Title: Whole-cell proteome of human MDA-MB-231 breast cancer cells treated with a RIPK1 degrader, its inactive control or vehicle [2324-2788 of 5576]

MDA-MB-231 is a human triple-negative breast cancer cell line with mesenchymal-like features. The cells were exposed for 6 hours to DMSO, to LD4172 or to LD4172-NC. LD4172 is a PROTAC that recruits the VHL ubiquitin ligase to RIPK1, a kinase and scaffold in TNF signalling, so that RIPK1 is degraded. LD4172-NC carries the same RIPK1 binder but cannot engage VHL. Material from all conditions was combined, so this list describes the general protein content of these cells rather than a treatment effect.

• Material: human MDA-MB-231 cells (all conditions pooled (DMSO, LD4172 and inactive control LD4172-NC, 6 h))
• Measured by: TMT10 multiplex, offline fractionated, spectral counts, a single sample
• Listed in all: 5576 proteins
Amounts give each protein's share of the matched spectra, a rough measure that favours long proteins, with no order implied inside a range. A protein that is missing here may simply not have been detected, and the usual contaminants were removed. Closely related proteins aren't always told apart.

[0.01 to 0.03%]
symbol	description
ABCA1	Phospholipid-transporting ATPase ABCA1
ABHD12	Lysophosphatidylserine lipase ABHD12
ACAA1	3-ketoacyl-CoA thiolase, peroxisomal
ACOT1	Acyl-coenzyme A thioesterase 1
ACY1	Aminoacylase-1
ADAM15	Disintegrin and metalloproteinase domain-containing protein 15
ADGRE5	Adhesion G protein-coupled receptor E5
ADK	Adenosine kinase
ADRM1	Proteasomal ubiquitin receptor ADRM1
AGAP3	Arf-GAP with GTPase, ANK repeat and PH domain-containing protein 3
AHR	Aryl hydrocarbon receptor
AIP	AH receptor-interacting protein
AKT1	RAC-alpha serine/threonine-protein kinase
ALDH1B1	Aldehyde dehydrogenase X, mitochondrial
ALDH6A1	Methylmalonate-semialdehyde/malonate-semialdehyde dehydrogenase [acylating], mitochondrial
ANKRD50	Ankyrin repeat domain-containing protein 50
ANO6	Anoctamin-6
APBB1IP	Amyloid beta A4 precursor protein-binding family B member 1-interacting protein
ARAF	Serine/threonine-protein kinase A-Raf
ARHGAP12	Rho GTPase-activating protein 12
ARHGDIB	Rho GDP-dissociation inhibitor 2
ARHGEF17	Rho guanine nucleotide exchange factor 17
ARHGEF40	Rho guanine nucleotide exchange factor 40
ARID4B	AT-rich interactive domain-containing protein 4B
ARL8B	ADP-ribosylation factor-like protein 8B
ARPC1A	Actin-related protein 2/3 complex subunit 1A
ARRB1	Beta-arrestin-1
ASS1	Argininosuccinate synthase
ATL1	Atlastin-1
ATM	Serine-protein kinase ATM
ATP11A	Phospholipid-transporting ATPase IH
ATP5PD	ATP synthase peripheral stalk subunit d, mitochondrial
ATP5PO	ATP synthase peripheral stalk subunit OSCP, mitochondrial
ATR	Serine/threonine-protein kinase ATR
AUP1	Lipid droplet-regulating VLDL assembly factor AUP1
BAG3	BAG family molecular chaperone regulator 3
BAZ2A	Bromodomain adjacent to zinc finger domain protein 2A
BCAS2	Pre-mRNA-splicing factor SPF27
BIN1	Myc box-dependent-interacting protein 1
BLMH	Bleomycin hydrolase
BORCS6	BLOC-1-related complex subunit 6
BPGM	Bisphosphoglycerate mutase
BPNT1	3'(2'),5'-bisphosphate nucleotidase 1
BRCC3	Lys-63-specific deubiquitinase BRCC36
BRD2	Bromodomain-containing protein 2
BRD7	Bromodomain-containing protein 7
BRPF3	Bromodomain and PHD finger-containing protein 3
BTF3	Transcription factor BTF3
BUB1	Mitotic checkpoint serine/threonine-protein kinase BUB1
C11orf68	UPF0696 protein C11orf68
C4A/C4B	Complement C4-A
CALCOCO2	Calcium-binding and coiled-coil domain-containing protein 2
CAMK2G	Calcium/calmodulin-dependent protein kinase type II subunit gamma
CAP2	Adenylyl cyclase-associated protein 2
CARM1	Histone-arginine methyltransferase CARM1
CASP3	Caspase-3
CBFB	Core-binding factor subunit beta
CCDC80	Coiled-coil domain-containing protein 80
CD2BP2	CD2 antigen cytoplasmic tail-binding protein 2
CDH11	Cadherin-11
CDK5RAP2	CDK5 regulatory subunit-associated protein 2
CDK5RAP3	CDK5 regulatory subunit-associated protein 3
CDV3	Protein CDV3 homolog
CEP135	Centrosomal protein of 135 kDa
CEP192	Centrosomal protein of 192 kDa
CEP55	Centrosomal protein of 55 kDa
CEP85	Centrosomal protein of 85 kDa
CFB	Complement factor B
CHM	Rab proteins geranylgeranyltransferase component A 1
CHP1	Calcineurin B homologous protein 1
CLMN	Calmin
CNNM3	Metal transporter CNNM3
CNTNAP1	Contactin-associated protein 1
COG1	Conserved oligomeric Golgi complex subunit 1
COG6	Conserved oligomeric Golgi complex subunit 6
COG8	Conserved oligomeric Golgi complex subunit 8
COL6A1	Collagen alpha-1(VI) chain
CPOX	Oxygen-dependent coproporphyrinogen-III oxidase, mitochondrial
CPT2	Carnitine O-palmitoyltransferase 2, mitochondrial
CRAT	Carnitine O-acetyltransferase
CRELD1	Protein disulfide isomerase CRELD1
CRELD2	Protein disulfide isomerase CRELD2
CRYZ	Quinone oxidoreductase
CS	Citrate synthase, mitochondrial
CSGALNACT2	Chondroitin sulfate N-acetylgalactosaminyltransferase 2
CTDSPL2	CTD small phosphatase-like protein 2
CTPS2	CTP synthase 2
CTSA	Lysosomal protective protein
CTSB	Cathepsin B
CUL9	Cullin-9
CWF19L2	CWF19-like protein 2
DCAF11	DDB1- and CUL4-associated factor 11
DCAF13	DDB1- and CUL4-associated factor 13
DCAF8	DDB1- and CUL4-associated factor 8
DDOST	Dolichyl-diphosphooligosaccharide--protein glycosyltransferase 48 kDa subunit
DDX55	ATP-dependent RNA helicase DDX55
DDX60L	Probable ATP-dependent RNA helicase DDX60-like
DHODH	Dihydroorotate dehydrogenase (quinone), mitochondrial
DHRS7	Dehydrogenase/reductase SDR family member 7
DHRS7B	Dehydrogenase/reductase SDR family member 7B
DHX35	Probable ATP-dependent RNA helicase DHX35
DIMT1	Dimethyladenosine transferase
DMAP1	DNA methyltransferase 1-associated protein 1
DNAJC10	DnaJ homolog subfamily C member 10
DNAJC16	DnaJ homolog subfamily C member 16
DNM1	Dynamin-1
DTL	Denticleless protein homolog
DUS3L	tRNA-dihydrouridine(47) synthase [NAD(P)(+)]-like
DYNC1LI2	Cytoplasmic dynein 1 light intermediate chain 2
ECI1	Enoyl-CoA delta isomerase 1, mitochondrial
EDC3	Enhancer of mRNA-decapping protein 3
EDF1	Endothelial differentiation-related factor 1
EDIL3	EGF-like repeat and discoidin I-like domain-containing protein 3
EEF2K	Eukaryotic elongation factor 2 kinase
EIF2AK4	eIF-2-alpha kinase GCN2
EIF2B5	Translation initiation factor eIF2B subunit epsilon
ELL	RNA polymerase II elongation factor ELL
ELP2	Elongator complex protein 2
EMC2	ER membrane protein complex subunit 2
ENOSF1	Mitochondrial enolase superfamily member 1
ENSA	Alpha-endosulfine
EPG5	Ectopic P granules protein 5 homolog
EPN2	Epsin-2
ERCC6	DNA excision repair protein ERCC-6
EZH2	Histone-lysine N-methyltransferase EZH2
F3	Tissue factor
FAF2	FAS-associated factor 2
FAM114A1	Protein NOXP20
FAM136A	Protein FAM136A
FAM98B	Protein FAM98B
FAR1	Fatty acyl-CoA reductase 1
FARP1	FERM, ARHGEF and pleckstrin domain-containing protein 1
FBXO28	F-box only protein 28
FBXO38	F-box only protein 38
FCHO2	F-BAR domain only protein 2
FDX1	Adrenodoxin, mitochondrial
FHL1	Four and a half LIM domains protein 1
FHL3	Four and a half LIM domains protein 3
FKBP15	FK506-binding protein 15
FMNL2	Formin-like protein 2
FPGT	Fucose-1-phosphate guanylyltransferase
FSTL1	Follistatin-related protein 1
GALNT7	N-acetylgalactosaminyltransferase 7
GBP2	Guanylate-binding protein 2
GCFC2	Intron Large complex component GCFC2
GIGYF1	GRB10-interacting GYF protein 1
GMFB	Glia maturation factor beta
GMPR2	GMP reductase 2
GNPDA1	Glucosamine-6-phosphate deaminase 1
GNS	N-acetylglucosamine-6-sulfatase
GPATCH4	G patch domain-containing protein 4
GPHN	Gephyrin
GPKOW	G-patch domain and KOW motifs-containing protein
GRK2	Beta-adrenergic receptor kinase 1
GRWD1	Glutamate-rich WD repeat-containing protein 1
GTF2E1	General transcription factor IIE subunit 1
H1-10	Histone H1.10
HEATR5B	HEAT repeat-containing protein 5B
HEATR6	HEAT repeat-containing protein 6
HERC1	Probable E3 ubiquitin-protein ligase HERC1
HERC4	Probable E3 ubiquitin-protein ligase HERC4
HEXIM1	Protein HEXIM1
HNRNPH2	Heterogeneous nuclear ribonucleoprotein H2
HS2ST1	Heparan sulfate 2-O-sulfotransferase 1
HYPK	Huntingtin-interacting protein K
IFIH1	Interferon-induced helicase C domain-containing protein 1
IFT81	Intraflagellar transport protein 81 homolog
IGF2BP3	Insulin-like growth factor 2 mRNA-binding protein 3
IGFBP7	Insulin-like growth factor-binding protein 7
IK	Protein Red
ILKAP	Integrin-linked kinase-associated serine/threonine phosphatase 2C
INPP4A	Inositol polyphosphate-4-phosphatase type I A
INPP5F	Phosphatidylinositide phosphatase SAC2
INSR	Insulin receptor
IQSEC2	IQ motif and SEC7 domain-containing protein 2
ISY1	Pre-mRNA-splicing factor ISY1 homolog
ITCH	E3 ubiquitin-protein ligase Itchy homolog
JPT1	Jupiter microtubule associated homolog 1
KAT6A	Histone acetyltransferase KAT6A
KDM4A	Lysine-specific demethylase 4A
KEAP1	Kelch-like ECH-associated protein 1
KHNYN	Protein KHNYN
KIDINS220	Kinase D-interacting substrate of 220 kDa
KIFC3	Kinesin-like protein KIFC3
KIN	DNA/RNA-binding protein KIN17
KTI12	Protein KTI12 homolog
LACTB2	Endoribonuclease LACTB2
LAMTOR1	Ragulator complex protein LAMTOR1
LENG1	Leukocyte receptor cluster member 1
LIX1L	LIX1-like protein
LOXL2	Lysyl oxidase homolog 2
LPCAT2	Lysophosphatidylcholine acyltransferase 2
LRP5	Low-density lipoprotein receptor-related protein 5
LRRC41	Leucine-rich repeat-containing protein 41
LSM14B	Protein LSM14 homolog B
LTN1	E3 ubiquitin-protein ligase listerin
MAN2B1	Lysosomal alpha-mannosidase
MAOA	Amine oxidase [flavin-containing] A
MAP2K4	Dual specificity mitogen-activated protein kinase kinase 4
MAP3K6	Mitogen-activated protein kinase kinase kinase 6
MAP3K7	Mitogen-activated protein kinase kinase kinase 7
MAP4K5	Mitogen-activated protein kinase kinase kinase kinase 5
MAPK1	Mitogen-activated protein kinase 1
MAPKAPK3	MAP kinase-activated protein kinase 3
MAT2B	Methionine adenosyltransferase 2 subunit beta
MCTS1	Malignant T-cell-amplified sequence 1
MECP2	Methyl-CpG-binding protein 2
MESD	LRP chaperone MESD
METTL13	eEF1A lysine and N-terminal methyltransferase
MFN1	Mitofusin-1
MID1	E3 ubiquitin-protein ligase Midline-1
MIS18BP1	Mis18-binding protein 1
MKRN2	E3 ubiquitin-protein ligase makorin-2
MLEC	Malectin
MPHOSPH8	M-phase phosphoprotein 8
MPST	3-mercaptopyruvate sulfurtransferase
MRPL11	Large ribosomal subunit protein uL11m
MRPL19	Large ribosomal subunit protein bL19m
MSH3	DNA mismatch repair protein Msh3
MT-CO2	Cytochrome c oxidase subunit 2
MTERF4	Transcription termination factor 4, mitochondrial
MTIF2	Translation initiation factor IF-2, mitochondrial
MTMR1	Phosphatidylinositol-3-phosphate phosphatase MTMR1
MTMR3	Phosphatidylinositol-3,5-bisphosphate 3-phosphatase MTMR3
MTPN	Myotrophin
MTX3	Metaxin-3
MVD	Diphosphomevalonate decarboxylase
MYO19	Unconventional myosin-XIX
MYO5A	Unconventional myosin-Va
N4BP1	NEDD4-binding protein 1
NANS	N-acetylneuraminate-9-phosphate synthase
NAV2	Neuron navigator 2
NBEAL2	Neurobeachin-like protein 2
NCEH1	Neutral cholesterol ester hydrolase 1
NCK1	SH2/SH3 adapter protein NCK1
NDUFAF3	NADH dehydrogenase [ubiquinone] 1 alpha subcomplex assembly factor 3
NEK4	Serine/threonine-protein kinase Nek4
NEK7	Serine/threonine-protein kinase Nek7
NLRP2	NACHT, LRR and PYD domains-containing protein 2
NNMT	Nicotinamide N-methyltransferase
NOA1	Nitric oxide-associated protein 1
NOC2L	Nucleolar complex protein 2 homolog
NUCB2	Nucleobindin-2
NUDT9	ADP-ribose pyrophosphatase, mitochondrial
NUP85	Nuclear pore complex protein Nup85
NVL	Nuclear valosin-containing protein-like
OGFOD1	Prolyl 3-hydroxylase OGFOD1
OGT	UDP-N-acetylglucosamine--peptide N-acetylglucosaminyltransferase 110 kDa subunit
OPLAH	5-oxoprolinase
ORC5	Origin recognition complex subunit 5
OS9	Protein OS-9
OSBPL11	Oxysterol-binding protein-related protein 11
OSMR	Oncostatin-M-specific receptor subunit beta
OTUD7B	OTU domain-containing protein 7B
PANK4	4'-phosphopantetheine phosphatase
PAPOLA	Poly(A) polymerase alpha
PARP10	Protein mono-ADP-ribosyltransferase PARP10
PARP12	Protein mono-ADP-ribosyltransferase PARP12
PCID2	PCI domain-containing protein 2
PCNP	PEST proteolytic signal-containing nuclear protein
PCYOX1	Prenylcysteine oxidase 1
PDCD5	Programmed cell death protein 5
PDXDC1	Pyridoxal-dependent decarboxylase domain-containing protein 1
PEG10	Retrotransposon-derived protein PEG10
PELP1	Proline-, glutamic acid- and leucine-rich protein 1
PEX19	Peroxisomal biogenesis factor 19
PFKFB3	6-phosphofructo-2-kinase/fructose-2,6-bisphosphatase 3
PFKFB4	6-phosphofructo-2-kinase/fructose-2,6-bisphosphatase 4
PFKM	ATP-dependent 6-phosphofructokinase, muscle type
PGAM5	Serine/threonine-protein phosphatase PGAM5, mitochondrial
PGLS	6-phosphogluconolactonase
PGM2L1	Glucose 1,6-bisphosphate synthase
PGRMC1	Membrane-associated progesterone receptor component 1
PHF1	PHD finger protein 1
PHPT1	14 kDa phosphohistidine phosphatase
PIK3C3	Phosphatidylinositol 3-kinase catalytic subunit type 3
PIK3R1	Phosphatidylinositol 3-kinase regulatory subunit alpha
PIN4	Peptidyl-prolyl cis-trans isomerase NIMA-interacting 4
PITPNM1	Membrane-associated phosphatidylinositol transfer protein 1
PLAU	Urokinase-type plasminogen activator
PLBD2	Putative phospholipase B-like 2
PLD1	Phospholipase D1
PLEKHA6	Pleckstrin homology domain-containing family A member 6
PLK1	Serine/threonine-protein kinase PLK1
PMS1	PMS1 protein homolog 1
PMVK	Phosphomevalonate kinase
POLG	DNA polymerase subunit gamma-1
POLR2E	DNA-directed RNA polymerases I, II, and III subunit RPABC1
POLRMT	DNA-directed RNA polymerase, mitochondrial
POP1	Ribonucleases P/MRP protein subunit POP1
PPP1R2	Protein phosphatase inhibitor 2
PPP1R21	Protein phosphatase 1 regulatory subunit 21
PPP2CB	Serine/threonine-protein phosphatase 2A catalytic subunit beta isoform
PPP2R2A	Serine/threonine-protein phosphatase 2A 55 kDa regulatory subunit B alpha isoform
PPP2R3A	Serine/threonine-protein phosphatase 2A regulatory subunit B'' subunit alpha
PPP4R2	Serine/threonine-protein phosphatase 4 regulatory subunit 2
PPP6R1	Serine/threonine-protein phosphatase 6 regulatory subunit 1
PRC1	Protein regulator of cytokinesis 1
PRIM2	DNA primase large subunit
PRKAR2B	cAMP-dependent protein kinase type II-beta regulatory subunit
PRKD2	Serine/threonine-protein kinase D2
PRPF31	U4/U6 small nuclear ribonucleoprotein Prp31
PRPSAP1	Phosphoribosyl pyrophosphate synthase-associated protein 1
PSIP1	PC4 and SFRS1-interacting protein
PSMB6	Proteasome subunit beta type-6
PSMD5	26S proteasome non-ATPase regulatory subunit 5
PTER	N-acetyltaurine hydrolase
PTK2B	Protein-tyrosine kinase 2-beta
PTPRJ	Receptor-type tyrosine-protein phosphatase eta
PTPRK	Receptor-type tyrosine-protein phosphatase kappa
PURB	Transcriptional regulator protein Pur-beta
PWP1	Periodic tryptophan protein 1 homolog
Q6ZSR9	Uncharacterized protein FLJ45252
QSOX2	Sulfhydryl oxidase 2
RAB13	Ras-related protein Rab-13
RAB34	Ras-related protein Rab-34
RAPGEF2	Rap guanine nucleotide exchange factor 2
RAVER1	Ribonucleoprotein PTB-binding 1
RBBP5	Retinoblastoma-binding protein 5
RBCK1	RanBP-type and C3HC4-type zinc finger-containing protein 1
RBM19	Probable RNA-binding protein 19
RBM34	RNA-binding protein 34
RBM47	RNA-binding protein 47
RCC1L	RCC1-like G exchanging factor-like protein
RECQL5	ATP-dependent DNA helicase Q5
RELB	Transcription factor RelB
RELCH	RAB11-binding protein RELCH
RETSAT	All-trans-retinol 13,14-reductase
REXO2	Oligoribonuclease, mitochondrial
RFTN1	Raftlin
RHOG	Rho-related GTP-binding protein RhoG
RNF31	E3 ubiquitin-protein ligase RNF31
RNMT	mRNA cap guanine-N(7) methyltransferase
RPL35A	Large ribosomal subunit protein eL33
RPP38	Ribonuclease P protein subunit p38
RPRD1B	Regulation of nuclear pre-mRNA domain-containing protein 1B
RPS12	Small ribosomal subunit protein eS12
RPS20	Small ribosomal subunit protein uS10
RRAGA	Ras-related GTP-binding protein A
RRP1	Ribosomal RNA processing protein 1 homolog A
RRP15	RRP15-like protein
S100A16	Protein S100-A16
SAR1A	Small COPII coat GTPase SAR1A
SECISBP2L	Selenocysteine insertion sequence-binding protein 2-like
SEH1L	Nucleoporin SEH1
SEMA3B	Semaphorin-3B
SEPTIN8	Septin-8
SERPINB8	Serpin B8
SETD1A	Histone-lysine N-methyltransferase SETD1A
SETD7	Histone-lysine N-methyltransferase SETD7
SETDB1	Histone-lysine N-methyltransferase SETDB1
SF1	Splicing factor 1
SH3BGRL	Adapter SH3BGRL
SH3GLB2	Endophilin-B2
SHARPIN	Sharpin
SHC1	SHC-transforming protein 1
SIN3B	Paired amphipathic helix protein Sin3b
SLC12A2	Solute carrier family 12 member 2
SLC12A9	Solute carrier family 12 member 9
SLC16A3	Monocarboxylate transporter 4
SLC25A10	Mitochondrial dicarboxylate carrier
SLC30A7	Zinc transporter 7
SLC38A10	Solute carrier family 38 member 10
SLU7	Pre-mRNA-splicing factor SLU7
SMAD2	Mothers against decapentaplegic homolog 2
SMAP	Small acidic protein
SMARCAD1	SWI/SNF-related matrix-associated actin-dependent regulator of chromatin subfamily A containing DEAD/H box 1
SMARCB1	SWI/SNF-related matrix-associated actin-dependent regulator of chromatin subfamily B member 1
SMC5	Structural maintenance of chromosomes protein 5
SMG6	Telomerase-binding protein EST1A
SMG8	Nonsense-mediated mRNA decay factor SMG8
SMG9	Nonsense-mediated mRNA decay factor SMG9
SNCG	Gamma-synuclein
SNRPA1	U2 small nuclear ribonucleoprotein A'
SNTB1	Beta-1-syntrophin
SNX9	Sorting nexin-9
SOAT1	Sterol O-acyltransferase 1
SORBS2	Sorbin and SH3 domain-containing protein 2
SOS1	Son of sevenless homolog 1
SOWAHC	Ankyrin repeat domain-containing protein SOWAHC
SPAST	Spastin
SPDL1	Protein Spindly
SPIRE1	Protein spire homolog 1
SPTLC1	Serine palmitoyltransferase 1
SPTY2D1	Protein SPT2 homolog
SRCAP	Helicase SRCAP
SRPK2	SRSF protein kinase 2
STOM	Stomatin
STRN3	Striatin-3
SUB1	Activated RNA polymerase II transcriptional coactivator p15
SYNJ1	Synaptojanin-1
SYNRG	Synergin gamma
SYVN1	E3 ubiquitin-protein ligase synoviolin
TANC2	Protein TANC2
TBC1D13	TBC1 domain family member 13
TBC1D2B	TBC1 domain family member 2B
TBC1D8B	TBC1 domain family member 8B
TBL2	Transducin beta-like protein 2
TDRD7	Tudor domain-containing protein 7
TELO2	Telomere length regulation protein TEL2 homolog
TGOLN2	Trans-Golgi network integral membrane protein 2
THEM6	Protein THEM6
TK1	Thymidine kinase, cytosolic
TKFC	Triokinase/FMN cyclase
TLK2	Serine/threonine-protein kinase tousled-like 2
TMED4	Transmembrane emp24 domain-containing protein 4
TMEM106B	Transmembrane protein 106B
TMEM63B	Mechanosensitive cation channel TMEM63B
TMX3	Protein disulfide-isomerase TMX3
TOM1L2	TOM1-like protein 2
TOP3A	DNA topoisomerase 3-alpha
TOR1AIP2	Torsin-1A-interacting protein 2
TOR4A	Torsin-4A
TP53	Cellular tumor antigen p53
TPD52	Tumor protein D52
TRAF2	TNF receptor-associated factor 2
TRAM1	Translocating chain-associated membrane protein 1
TRAPPC12	Trafficking protein particle complex subunit 12
TRAPPC4	Trafficking protein particle complex subunit 4
TRIM21	E3 ubiquitin-protein ligase TRIM21
TRIM47	E3 ubiquitin-protein ligase TRIM47
TRIP13	Pachytene checkpoint protein 2 homolog
TRNT1	CCA tRNA nucleotidyltransferase 1, mitochondrial
TTC12	Tetratricopeptide repeat protein 12
TTC27	Tetratricopeptide repeat protein 27
TTC39C	Tetratricopeptide repeat protein 39C
TTC4	Tetratricopeptide repeat protein 4
TTI2	TELO2-interacting protein 2
TUT4	Terminal uridylyltransferase 4
TXNL1	Thioredoxin-like protein 1
U2AF2	Splicing factor U2AF 65 kDa subunit
UBAP2	Ubiquitin-associated protein 2
UBE2C	Ubiquitin-conjugating enzyme E2 C
UBE2Q1	Ubiquitin-conjugating enzyme E2 Q1
UBE2V2	Ubiquitin-conjugating enzyme E2 variant 2
UCHL5	Ubiquitin carboxyl-terminal hydrolase isozyme L5
UIMC1	BRCA1-A complex subunit RAP80
UMPS	Uridine 5'-monophosphate synthase
URB1	Nucleolar pre-ribosomal-associated protein 1
URB2	Unhealthy ribosome biogenesis protein 2 homolog
URGCP	Up-regulator of cell proliferation
UROD	Uroporphyrinogen decarboxylase
USP10	Ubiquitin carboxyl-terminal hydrolase 10
USP11	Ubiquitin carboxyl-terminal hydrolase 11
USP19	Ubiquitin carboxyl-terminal hydrolase 19
USP28	Ubiquitin carboxyl-terminal hydrolase 28
VAV2	Guanine nucleotide exchange factor VAV2
VPS18	Vacuolar protein sorting-associated protein 18 homolog
VPS29	Vacuolar protein sorting-associated protein 29
VPS33A	Vacuolar protein sorting-associated protein 33A
VPS36	Vacuolar protein-sorting-associated protein 36
VPS50	Syndetin
WASF2	Actin-binding protein WASF2
WDFY1	WD repeat and FYVE domain-containing protein 1
WDR12	Ribosome biogenesis protein WDR12
WDR74	WD repeat-containing protein 74
XIAP	E3 ubiquitin-protein ligase XIAP
ZC3H11A	Zinc finger CCCH domain-containing protein 11A
ZC3HC1	Zinc finger C3HC-type protein 1
ZFC3H1	Zinc finger C3H1 domain-containing protein
ZFYVE26	Zinc finger FYVE domain-containing protein 26
ZMPSTE24	CAAX prenyl protease 1 homolog
ZNF106	Zinc finger protein 106
ZNF217	Zinc finger protein 217
ZNF512B	Zinc finger protein 512B